# Whole-cell proteome of wild-type Saccharomyces cerevisiae grown on galactose [1-392 of 4714]

Wild-type baker's yeast was grown in rich YP medium with 2% galactose and a trace of glucose to mid-exponential phase. The cells were then lysed in hot SDS and the whole-cell proteins measured by label-free data-independent mass spectrometry. These cells are the reference for strains lacking the prohibitins Phb1 and Phb2. The prohibitins form large ring complexes in the inner mitochondrial membrane, together with the m-AAA protease, and help decide whether newly made mitochondrial proteins are assembled or degraded.

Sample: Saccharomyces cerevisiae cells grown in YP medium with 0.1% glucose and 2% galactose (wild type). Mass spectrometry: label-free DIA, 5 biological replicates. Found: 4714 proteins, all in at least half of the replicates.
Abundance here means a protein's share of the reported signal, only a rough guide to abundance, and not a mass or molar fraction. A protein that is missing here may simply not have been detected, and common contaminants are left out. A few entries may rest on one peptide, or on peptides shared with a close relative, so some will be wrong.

Elongation factor 1-alpha (TEF1): 1.4%; Pyruvate decarboxylase isozyme 1 (PDC1/PDC5): 1.3%; Pyruvate kinase 1 (CDC19): 1.2%; Glyceraldehyde-3-phosphate dehydrogenase 3 (TDH3/TDH1): 1%; Ribosome-associated molecular chaperone SSB1 (SSB1/SSB2): 0.95%; Glyceraldehyde-3-phosphate dehydrogenase 2 (TDH2/TDH3/TDH1): 0.95%; Small ribosomal subunit protein uS11B (RPS14B): 0.86%; Fructose-bisphosphate aldolase (FBA1): 0.86%; Alcohol dehydrogenase 1 (ADH1/ADH2): 0.82%.
Enolase 2 (ENO2): 0.76%; Phosphoglycerate mutase 1 (GPM1): 0.73%; ATP synthase subunit alpha, mitochondrial (ATP1): 0.71%; Galactokinase (GAL1): 0.68%; Small ribosomal subunit protein uS4A (RPS9A/RPS9B): 0.66%; Phosphoglycerate kinase (PGK1): 0.66%; Enolase 1 (ENO1/ENO2): 0.62%; Heat shock protein SSA1 (SSA1/SSA2): 0.61%; Large ribosomal subunit protein uL30A (RPL7A): 0.61%.
Large ribosomal subunit protein eL8A (RPL8A/RPL8B): 0.6%; Triosephosphate isomerase (TPI1): 0.6%; Small ribosomal subunit protein eS19A (RPS19A/RPS19B): 0.58%; ATP-dependent molecular chaperone HSP82 (HSP82/HSC82): 0.58%; Small ribosomal subunit protein uS3 (RPS3): 0.56%; Small ribosomal subunit protein eS6A (RPS6A/RPS6B): 0.54%; Small ribosomal subunit protein eS4A (RPS4A/RPS4B): 0.54%; Large ribosomal subunit protein uL4A (RPL4A/RPL4B): 0.54%; Non-selective voltage-gated ion channel 1 (POR1): 0.52%.
Bifunctional protein GAL10 (GAL10): 0.52%; Large ribosomal subunit protein uL5A (RPL11A/RPL11B): 0.52%; Large ribosomal subunit protein eL20A (RPL20A/RPL20B): 0.51%; Elongation factor 2 (EFT1): 0.5%; Galactose-1-phosphate uridylyltransferase (GAL7): 0.49%; Large ribosomal subunit protein eL34B (RPL34B/RPL34A): 0.47%; Large ribosomal subunit protein eL15A (RPL15A): 0.45%; Small ribosomal subunit protein eS1B (RPS1B/RPS1A): 0.45%; Large ribosomal subunit protein uL13A (RPL16A/RPL16B): 0.45%.
Small ribosomal subunit protein uS10 (RPS20): 0.44%; Large ribosomal subunit protein eL19A (RPL19A/RPL19B): 0.44%; Histone H2A.1 (HTA1/HTA2): 0.43%; Ketol-acid reductoisomerase, mitochondrial (ILV5): 0.43%; Heat shock protein SSA3 (SSA3/SSA1/SSA2/…): 0.43%; ADP,ATP carrier protein 3 (AAC3/PET9): 0.43%; Plasma membrane ATPase 1 (PMA1/PMA2): 0.43%; Large ribosomal subunit protein uL23 (RPL25): 0.42%; Small ribosomal subunit protein eS27A (RPS27A/RPS27B): 0.42%.
Large ribosomal subunit protein eL13B (RPL13B/RPL13A): 0.42%; Small ribosomal subunit protein eS17A (RPS17A/RPS17B): 0.42%; Elongation factor 3A (YEF3): 0.42%; Large ribosomal subunit protein uL10 (RPP0): 0.41%; Large ribosomal subunit protein eL36B (RPL36B/RPL36A): 0.4%; Small ribosomal subunit protein uS9A (RPS16A/RPS16B): 0.4%; Large ribosomal subunit protein uL15 (RPL28): 0.39%; Large ribosomal subunit protein uL24A (RPL26A/RPL26B): 0.39%; Transposon Ty1-LR3 Gag-Pol polyprotein (TY1B-LR3/TY1B-NL2): 0.39%.
Small ribosomal subunit protein uS17A (RPS11A/RPS11B): 0.39%; Small ribosomal subunit protein eS8A (RPS8A/RPS8B): 0.39%; Large ribosomal subunit protein eL33A (RPL33A/RPL33B): 0.38%; Small ribosomal subunit protein eS12 (RPS12): 0.38%; ATP synthase subunit beta, mitochondrial (ATP2): 0.38%; Large ribosomal subunit protein uL16 (RPL10): 0.38%; Small ribosomal subunit protein eS28B (RPS28B/RPS28A): 0.38%; Small ribosomal subunit protein RACK1 (ASC1): 0.37%; Large ribosomal subunit protein uL29A (RPL35A/RPL35B): 0.37%.
Large ribosomal subunit protein eL6B (RPL6B/RPL6A): 0.37%; Large ribosomal subunit protein uL2A (RPL2A/RPL2B): 0.37%; Large ribosomal subunit protein uL18 (RPL5): 0.37%; Small ribosomal subunit protein eS7A (RPS7A): 0.37%; Suppressor protein STM1 (STM1): 0.36%; ADP,ATP carrier protein 2 (PET9): 0.36%; Small ribosomal subunit protein uS13A (RPS18A/RPS18B): 0.35%; Large ribosomal subunit protein uL3 (RPL3): 0.35%; Small ribosomal subunit protein eS26A (RPS26A/RPS26B): 0.34%.
Actin (ACT1): 0.34%; Eukaryotic translation initiation factor 5A-2 (ANB1/HYP2): 0.33%; Histone H4 (HHF1): 0.33%; Small ribosomal subunit protein uS2A (RPS0A/RPS0B): 0.33%; Large ribosomal subunit protein uL24B (RPL26B): 0.32%; Large ribosomal subunit protein eL24A (RPL24A/RPL24B): 0.32%; Heat shock protein SSA2 (SSA2): 0.32%; Large ribosomal subunit protein eL6A (RPL6A): 0.32%; Large ribosomal subunit protein eL14B (RPL14B): 0.32%.
Small ribosomal subunit protein uS12A (RPS23A/RPS23B): 0.32%; Large ribosomal subunit protein eL32 (RPL32): 0.31%; Large ribosomal subunit protein uL22A (RPL17A/RPL17B): 0.31%; Mannose-1-phosphate guanyltransferase (PSA1): 0.3%; Large ribosomal subunit protein eL31A (RPL31A/RPL31B): 0.3%; Heat shock protein 60, mitochondrial (HSP60): 0.29%; Import motor subunit, mitochondrial (SSC1): 0.29%; Large ribosomal subunit protein uL1A (RPL1A/RPL1B): 0.29%; Potassium-activated aldehyde dehydrogenase, mitochondrial (ALD4): 0.28%.
Large ribosomal subunit protein eL21A (RPL21A/RPL21B): 0.28%; Small ribosomal subunit protein uS15 (RPS13): 0.28%; Large ribosomal subunit protein uL11A (RPL12A/RPL12B): 0.28%; Small ribosomal subunit protein uS5 (RPS2): 0.27%; Small ribosomal subunit protein uS8A (RPS22A): 0.27%; Small ribosomal subunit protein uS7 (RPS5): 0.27%; Large ribosomal subunit protein eL18A (RPL18A/RPL18B): 0.27%; Magnesium-activated aldehyde dehydrogenase, cytosolic (ALD6): 0.27%; Small ribosomal subunit protein eS24A (RPS24A/RPS24B): 0.26%.
ATP-dependent RNA helicase eIF4A (TIF1): 0.26%; Large ribosomal subunit protein uL6A (RPL9A/RPL9B): 0.26%; NADP-specific glutamate dehydrogenase 1 (GDH1/GDH3): 0.25%; Flavohemoprotein (YHB1): 0.24%; Histone H2B.2 (HTB2): 0.24%; Histone H3 (HHT1): 0.24%; ATP-dependent molecular chaperone HSC82 (HSC82): 0.24%; Histone H2A.Z (HTZ1): 0.23%; Small ribosomal subunit protein eS10A (RPS10A): 0.22%.
Transaldolase (TAL1): 0.21%; Transketolase 1 (TKL1): 0.21%; Aconitate hydratase, mitochondrial (ACO1): 0.21%; Homocysteine/cysteine synthase (MET17): 0.2%; Large ribosomal subunit protein uL14A (RPL23A/RPL23B): 0.2%; Cell wall protein ECM33 (ECM33): 0.2%; Large ribosomal subunit protein uL13B (RPL16B): 0.2%; Hexokinase-2 (HXK2): 0.19%; Protein ZEO1 (ZEO1): 0.19%.
Branched-chain-amino-acid aminotransferase, mitochondrial (BAT1/BAT2): 0.19%; Small ribosomal subunit protein eS25B (RPS25B/RPS25A): 0.19%; Small ribosomal subunit protein eS1A (RPS1A): 0.19%; Peroxiredoxin TSA1 (TSA1): 0.19%; Mitochondrial protein import protein MAS5 (YDJ1): 0.18%; Citrate synthase, mitochondrial (CIT1): 0.18%; Aspartate-semialdehyde dehydrogenase (HOM2): 0.18%; Dihydrolipoyllysine-residue succinyltransferase component of 2-oxoglutarate dehydrogenase complex, mitochondrial (KGD2): 0.18%; Glycerol 2-dehydrogenase (NADP(+)) (GCY1): 0.18%.
Small ribosomal subunit protein uS19 (RPS15): 0.18%; Large ribosomal subunit protein eL42A (RPL42A/RPL42B): 0.18%; ADP,ATP carrier protein 1 (AAC1/AAC3/PET9): 0.18%; Sphingolipid long chain base-responsive protein PIL1 (PIL1): 0.18%; Hexokinase-1 (HXK1/HXK2): 0.17%; Large ribosomal subunit protein eL27A (RPL27A/RPL27B): 0.17%; Cystathionine gamma-lyase (CYS3): 0.17%; DNA repair protein RAD2 (RAD2): 0.17%; Sphingolipid long chain base-responsive protein LSP1 (LSP1): 0.17%.
Small ribosomal subunit protein eS30A (RPS30A/RPS30B): 0.17%; Elongation factor 1-gamma 2 (TEF4): 0.16%; Mitochondrial phosphate carrier protein (MIR1): 0.16%; Cofilin (COF1): 0.16%; Large ribosomal subunit protein eL22A (RPL22A/RPL22B): 0.16%; 6-phosphogluconate dehydrogenase, decarboxylating 1 (GND1/GND2): 0.16%; Inorganic pyrophosphatase (IPP1): 0.16%; Cytochrome b-c1 complex subunit 2, mitochondrial (QCR2): 0.15%; Glucose-6-phosphate isomerase (PGI1): 0.15%.
GTP-binding nuclear protein GSP1/CNR1 (GSP1/GSP2): 0.15%; Large ribosomal subunit protein eL24B (RPL24B): 0.15%; Protein BMH1 (BMH1/BMH2): 0.15%; Adenosylhomocysteinase (SAH1): 0.15%; Fatty acid synthase subunit beta (FAS1): 0.15%; Elongation factor 1-beta (EFB1): 0.15%; Large ribosomal subunit protein eL37A (RPL37A/RPL37B): 0.14%; V-type proton ATPase subunit B (VMA2): 0.14%; Phospho-2-dehydro-3-deoxyheptonate aldolase, tyrosine-inhibited (ARO4): 0.14%.
Translationally-controlled tumor protein homolog (TMA19): 0.14%; Nucleoside diphosphate kinase (YNK1): 0.14%; Large ribosomal subunit protein eL30 (RPL30): 0.14%; Ubiquitin-ribosomal protein eS31 fusion protein (RPS31): 0.13%; Large ribosomal subunit protein eL33B (RPL33B): 0.13%; Large ribosomal subunit protein eL38 (RPL38): 0.13%; Reticulon-like protein 1 (RTN1): 0.13%; External NADH-ubiquinone oxidoreductase 1, mitochondrial (NDE1): 0.13%; Single-stranded nucleic acid-binding protein (SBP1): 0.13%.
Asparagine--tRNA ligase, cytoplasmic (DED81): 0.13%; Peroxiredoxin AHP1 (AHP1): 0.13%; Heat shock protein homolog SSE1 (SSE1/SSE2): 0.13%; Protein transport protein SSS1 (SSS1): 0.13%; Acetyl-CoA carboxylase (ACC1): 0.13%; Carbamoyl phosphate synthase arginine-specific large chain (CPA2): 0.13%; Pyruvate carboxylase 1 (PYC1/PYC2): 0.12%; Argininosuccinate synthase (ARG1): 0.12%; Protein YRO2 (YRO2/MRH1): 0.12%.
Cystathionine beta-synthase (CYS4): 0.12%; Eukaryotic translation initiation factor 5A-1 (HYP2): 0.12%; Large ribosomal subunit protein uL4B (RPL4B): 0.11%; Protein MRH1 (MRH1): 0.11%; 3-isopropylmalate dehydratase (LEU1): 0.11%; Hydroxymethylglutaryl-CoA synthase (ERG13): 0.11%; ADP-ribosylation factor 1 (ARF1/ARF2): 0.11%; Glyceraldehyde-3-phosphate dehydrogenase 1 (TDH1): 0.11%; V-type proton ATPase catalytic subunit A (VMA1): 0.11%.
Galactose transporter (GAL2): 0.11%; Multiprotein-bridging factor 1 (MBF1): 0.11%; Multifunctional protein URA2 (URA2): 0.11%; Glucan 1,3-beta-glucosidase (BGL2): 0.11%; Cytochrome b-c1 complex subunit 1, mitochondrial (COR1): 0.11%; Polyadenylate-binding protein, cytoplasmic and nuclear (PAB1): 0.11%; Dolichol-phosphate mannosyltransferase (DPM1): 0.1%; Glucokinase-1 (GLK1): 0.1%; Dihydrolipoyl dehydrogenase, mitochondrial (LPD1): 0.1%.
Glutamine synthetase (GLN1): 0.1%; Large ribosomal subunit protein uL30B (RPL7B): 0.1%; Phosphomannomutase (SEC53): 0.099%; Ribosome-associated complex subunit SSZ1 (SSZ1): 0.098%; 5-methyltetrahydropteroyltriglutamate--homocysteine methyltransferase (MET6): 0.098%; Spermidine synthase SPE3 (SPE3): 0.097%; Farnesyl pyrophosphate synthase (ERG20): 0.097%; Elongation factor 1-gamma 1 (CAM1): 0.096%; Low specificity L-threonine aldolase (GLY1): 0.096%.
Elongation factor Tu, mitochondrial (TUF1): 0.094%; Isocitrate dehydrogenase [NADP], mitochondrial (IDP1/IDP2/IDP3): 0.094%; Arginine--tRNA ligase, cytoplasmic (YDR341C): 0.094%; 1,3-beta-glucanosyltransferase GAS1 (GAS1): 0.094%; ATP synthase subunit 4, mitochondrial (ATP4): 0.094%; Glycerol-1-phosphate phosphohydrolase 2 (GPP2/GPP1): 0.093%; Aspartate--tRNA ligase, cytoplasmic (DPS1): 0.093%; Glycerol-1-phosphate phosphohydrolase 1 (GPP1): 0.093%; Malate dehydrogenase, mitochondrial (MDH1): 0.092%.
Dihydroxy-acid dehydratase, mitochondrial (ILV3): 0.092%; Obg-like ATPase 1 (OLA1): 0.092%; Glutamate--tRNA ligase, cytoplasmic (GUS1): 0.092%; Asparagine synthetase [glutamine-hydrolyzing] 1 (ASN1/ASN2): 0.091%; Acetolactate synthase catalytic subunit, mitochondrial (ILV2): 0.09%; RNA annealing protein YRA1 (YRA1): 0.09%; Isocitrate dehydrogenase [NAD] subunit 1, mitochondrial (IDH1): 0.09%; NADH-cytochrome b5 reductase 2 (MCR1): 0.088%; High mobility group protein 1 (HMO1): 0.087%.
Large ribosomal subunit protein eL8B (RPL8B): 0.087%; Acetyl-CoA acetyltransferase (ERG10): 0.086%; Homocitrate synthase, cytosolic isozyme (LYS20/LYS21): 0.086%; Small ribosomal subunit protein eS7B (RPS7B): 0.086%; 2-isopropylmalate synthase (LEU4/LEU9): 0.085%; Valine--tRNA ligase, mitochondrial (VAS1): 0.085%; rRNA 2'-O-methyltransferase fibrillarin (NOP1): 0.085%; ATP-dependent 6-phosphofructokinase subunit alpha (PFK1): 0.084%; Serine--tRNA ligase, cytoplasmic (SES1): 0.084%.
Protein GVP36 (GVP36): 0.084%; Homoserine dehydrogenase (HOM6): 0.083%; Endoplasmic reticulum chaperone BiP (KAR2): 0.083%; Nascent polypeptide-associated complex subunit beta-1 (EGD1): 0.081%; Heat shock protein SSC3, mitochondrial (ECM10): 0.081%; RNA-binding protein NAB6 (NAB6): 0.08%; Probable proteasome subunit alpha type-7 (PRE10): 0.079%; Argininosuccinate lyase (ARG4): 0.079%; Small ribosomal subunit protein eS21A (RPS21A/RPS21B): 0.078%.
Glycine--tRNA ligase 1, mitochondrial (GRS1): 0.077%; ATP-dependent 6-phosphofructokinase subunit beta (PFK2): 0.077%; Protein transport protein SEC61 (SEC61): 0.077%; Nuclear localization sequence-binding protein (NSR1): 0.076%; Nuclear segregation protein BFR1 (BFR1): 0.076%; Large ribosomal subunit protein uL22B (RPL17B): 0.076%; Succinate dehydrogenase [ubiquinone] flavoprotein subunit, mitochondrial (SDH1): 0.076%; NADP-dependent 3-hydroxy acid dehydrogenase (YMR226C): 0.075%; Protein YGP1 (YGP1): 0.074%.
Pyruvate dehydrogenase E1 component subunit beta, mitochondrial (PDB1): 0.074%; Cytochrome c oxidase subunit 2 (COX2): 0.074%; Co-chaperone protein SBA1 (SBA1): 0.074%; Cys-Gly metallodipeptidase DUG1 (DUG1): 0.072%; Eukaryotic translation initiation factor 6 (TIF6): 0.072%; ATP synthase subunit g, mitochondrial (ATP20): 0.071%; Nascent polypeptide-associated complex subunit alpha (EGD2): 0.071%; Cytochrome b-c1 complex subunit Rieske, mitochondrial (RIP1): 0.071%; Cell division control protein 48 (CDC48): 0.071%.
Large ribosomal subunit protein uL6B (RPL9B): 0.07%; Phenylalanine--tRNA ligase beta subunit (FRS1): 0.07%; Ribonucleoside-diphosphate reductase small chain 1 (RNR2): 0.07%; Saccharopepsin (PEP4): 0.07%; Isocitrate dehydrogenase [NAD] subunit 2, mitochondrial (IDH2): 0.069%; Glycerol-3-phosphate dehydrogenase [NAD(+)] 1 (GPD1): 0.069%; Small ribosomal subunit protein uS2B (RPS0B): 0.069%; GTP-binding protein YPT1 (YPT1): 0.069%; Succinate dehydrogenase [ubiquinone] iron-sulfur subunit, mitochondrial (SDH2): 0.069%.
Cysteine proteinase 1, mitochondrial (LAP3): 0.069%; Tyrosine--tRNA ligase, cytoplasmic (TYS1): 0.069%; Pyruvate dehydrogenase E1 component subunit alpha, mitochondrial (PDA1): 0.068%; Zuotin (ZUO1): 0.067%; Protein BMH2 (BMH2): 0.067%; Translation machinery-associated protein 7 (TMA7): 0.067%; Eukaryotic translation initiation factor 3 subunit G (TIF35): 0.067%; Cytochrome c1, heme protein, mitochondrial (CYT1): 0.067%; Orotate phosphoribosyltransferase 1 (URA5): 0.066%.
3-isopropylmalate dehydrogenase (LEU2): 0.066%, found in 4 of 5; Heat shock protein 104 (HSP104): 0.066%; Threonine--tRNA ligase, cytoplasmic (THS1): 0.065%; Fatty acid synthase subunit alpha (FAS2): 0.064%; Aldehyde dehydrogenase 5, mitochondrial (ALD5/ALD4): 0.064%; GMP synthase [glutamine-hydrolyzing] (GUA1): 0.064%; GTP-binding protein RHO1 (RHO1): 0.063%; Alanine--tRNA ligase, mitochondrial (ALA1): 0.063%; Succinate--CoA ligase [ADP-forming] subunit beta, mitochondrial (LSC2): 0.062%.
Fimbrin (SAC6): 0.062%; ATP synthase subunit d, mitochondrial (ATP7): 0.062%; Acetyl-coenzyme A synthetase 2 (ACS2): 0.062%; Protein SCP160 (SCP160): 0.061%; S-adenosylmethionine synthase 1 (SAM1/SAM2): 0.061%; Lysine--tRNA ligase, cytoplasmic (KRS1): 0.061%; Homocitrate synthase, mitochondrial (LYS21): 0.061%; Peptidyl-prolyl cis-trans isomerase (CPR1): 0.061%; Eukaryotic translation initiation factor 3 subunit C (NIP1): 0.061%.
ATP synthase subunit gamma, mitochondrial (ATP3): 0.061%; Nucleolar protein 56 (NOP56): 0.06%; Uracil phosphoribosyltransferase (FUR1): 0.06%; Eukaryotic peptide chain release factor GTP-binding subunit (SUP35): 0.06%; V-type proton ATPase subunit E (VMA4): 0.06%; Aromatic/aminoadipate aminotransferase 1 (ARO8): 0.06%; tRNA-aminoacylation cofactor ARC1 (ARC1): 0.06%; Inosine-5'-monophosphate dehydrogenase 4 (IMD4/IMD3): 0.059%; Succinate--CoA ligase [ADP-forming] subunit alpha, mitochondrial (LSC1): 0.059%.
Nucleolar protein 58 (NOP58): 0.059%; Threonine synthase (THR4): 0.059%; Aspartate aminotransferase, cytoplasmic (AAT2): 0.059%; Small ribosomal subunit protein uS14A (RPS29A): 0.059%; Eukaryotic translation initiation factor eIF-1 (SUI1): 0.058%; Mitochondrial import receptor subunit TOM40 (TOM40): 0.057%; Eukaryotic translation initiation factor 3 subunit B (PRT1): 0.057%; Serine/arginine (SR)-type shuttling mRNA binding protein NPL3 (NPL3): 0.057%; Flavoprotein-like protein YCP4 (YCP4): 0.057%.
SRP-independent targeting protein 3 (PHO88): 0.056%; Mitochondrial oxaloacetate transport protein (OAC1): 0.056%; Alcohol dehydrogenase 2 (ADH2): 0.056%; Citrate/oxoglutarate carrier protein (YHM2): 0.056%; Eukaryotic translation initiation factor 3 subunit J (HCR1): 0.055%; Transaminated amino acid decarboxylase (ARO10): 0.055%; Large ribosomal subunit protein P2A (RPP2A): 0.055%; Fumarate hydratase, mitochondrial (FUM1): 0.055%; ATP synthase subunit 5, mitochondrial (ATP5): 0.054%.
Ribose-phosphate pyrophosphokinase 3 (PRS3): 0.054%; Cell wall mannoprotein HSP150 (HSP150/CIS3/PIR1/…): 0.054%; High-affinity hexose transporter HXT6 (HXT6/HXT7): 0.053%; Ribonucleoside-diphosphate reductase small chain 2 (RNR4): 0.053%; ATP-dependent RNA helicase DED1 (DED1/DBP2/DBP1): 0.053%; Chorismate synthase ARO2 (ARO2): 0.053%; SEC14 cytosolic factor (SEC14): 0.053%; Guanylate kinase (GUK1): 0.053%; Eukaryotic translation initiation factor 2 subunit gamma (GCD11): 0.052%.
ATP synthase subunit f, mitochondrial (ATP17): 0.052%; Protein disulfide-isomerase (PDI1): 0.052%; Eukaryotic translation initiation factor 2 subunit alpha (SUI2): 0.052%; Protein SIS1 (SIS1): 0.052%; Glutathione reductase (GLR1): 0.051%; Eukaryotic translation initiation factor 5 (TIF5): 0.051%; Cysteine desulfurase, mitochondrial (NFS1): 0.051%; 1,3-beta-glucan synthase component FKS1 (FKS1): 0.051%; Hsp90 co-chaperone AHA1 (AHA1): 0.051%.
Eukaryotic initiation factor 4F subunit p150 (TIF4631): 0.05%; 2-oxoglutarate dehydrogenase, mitochondrial (KGD1): 0.05%; Thioredoxin reductase 1 (TRR1): 0.049%; Large ribosomal subunit protein eL31B (RPL31B): 0.049%; Zinc finger protein GIS2 (GIS2): 0.049%; UTP--glucose-1-phosphate uridylyltransferase (UGP1): 0.049%; Homoisocitrate dehydrogenase, mitochondrial (LYS12): 0.049%; U3 small nucleolar RNA-associated protein 13 (UTP13): 0.049%; Aminopeptidase Y (APE3): 0.049%.
Pentafunctional AROM polypeptide (ARO1): 0.048%; Succinate dehydrogenase [ubiquinone] cytochrome b subunit, mitochondrial (SDH3): 0.048%; ATP-dependent RNA helicase SUB2 (SUB2): 0.048%; Sec sixty-one protein homolog (SSH1): 0.047%; ABC transporter ATP-binding protein ARB1 (ARB1): 0.047%; Histidine biosynthesis trifunctional protein (HIS4): 0.047%; Eukaryotic translation initiation factor 4B (TIF3): 0.047%; Uncharacterized protein YNL134C (YNL134C): 0.047%; Eukaryotic peptide chain release factor subunit 1 (SUP45): 0.047%.
Thioredoxin-1 (TRX1/TRX2): 0.046%; Putative proline--tRNA ligase YHR020W (YHR020W): 0.046%; Adenylosuccinate synthetase (ADE12): 0.046%; Heat shock protein 26 (HSP26): 0.046%; Small COPII coat GTPase SAR1 (SAR1): 0.046%; Phosphoglucomutase 2 (PGM2): 0.045%; Ribosome-interacting GTPase 2 (RBG2): 0.045%; Acetolactate synthase small subunit, mitochondrial (ILV6): 0.045%; NADPH-dependent alpha-keto amide reductase (YDL124W): 0.045%.
Dolichyl-diphosphooligosaccharide--protein glycosyltransferase subunit WBP1 (WBP1): 0.045%; Tubulin beta chain (TUB2): 0.045%; Proliferating cell nuclear antigen (POL30): 0.045%; Cytochrome c oxidase subunit 8, mitochondrial (COX8): 0.045%; 26S proteasome regulatory subunit 6B homolog (RPT3/RPT4): 0.045%; Dihydrolipoyllysine-residue acetyltransferase component of pyruvate dehydrogenase complex, mitochondrial (LAT1): 0.045%; Probable 2-methylcitrate dehydratase (PDH1): 0.045%; Ras-related protein SEC4 (SEC4): 0.044%; Protein ARG5,6, mitochondrial (ARG5,6): 0.044%.
Mitochondrial GTP/GDP carrier protein 1 (GGC1): 0.044%; Transcriptional modulator WTM1 (WTM1): 0.044%; Coatomer subunit gamma (SEC21): 0.044%; Large ribosomal subunit protein P2B (RPP2B): 0.043%; Thioredoxin-2 (TRX2): 0.043%; Superoxide dismutase [Mn], mitochondrial (SOD2): 0.043%; Regulation of enolase protein 1 (REE1): 0.043%; Rotenone-insensitive NADH-ubiquinone oxidoreductase, mitochondrial (NDI1): 0.043%; Leucine--tRNA ligase, cytoplasmic (CDC60): 0.043%.
MYG1 protein YER156C (YER156C): 0.043%; Non-histone chromosomal protein 6A (NHP6A): 0.042%; (R,R)-butanediol dehydrogenase (BDH1): 0.042%; Serine/threonine-protein phosphatase PP1-2 (GLC7): 0.042%; ATP phosphoribosyltransferase (HIS1): 0.042%; RNA polymerase II degradation factor 1 (DEF1): 0.042%; H/ACA ribonucleoprotein complex subunit CBF5 (CBF5): 0.042%; Cytochrome c oxidase subunit 9, mitochondrial (COX9): 0.041%; Heat shock protein STI1 (STI1): 0.041%.
Sterol 24-C-methyltransferase ERG6 (ERG6): 0.041%; Phospho-2-dehydro-3-deoxyheptonate aldolase, phenylalanine-inhibited (ARO3): 0.041%; Aromatic amino acid aminotransferase 2 (ARO9): 0.041%; Serine hydroxymethyltransferase, mitochondrial (SHM1): 0.041%; Alpha,alpha-trehalose-phosphate synthase [UDP-forming] 56 kDa subunit (TPS1): 0.041%.

Glycolytic enzymes, translation elongation factors, chaperones and ribosomal proteins lead the list, as expected for growing yeast. The galactose-utilization (Leloir) enzymes GAL1, GAL10 and GAL7 rank among the most abundant proteins, reflecting induction by the galactose in the medium. Mitochondrial ATP synthase alpha (ATP1), the porin POR1 and the ADP/ATP carrier also rank high, consistent with the mitochondrial activity of galactose-grown cells.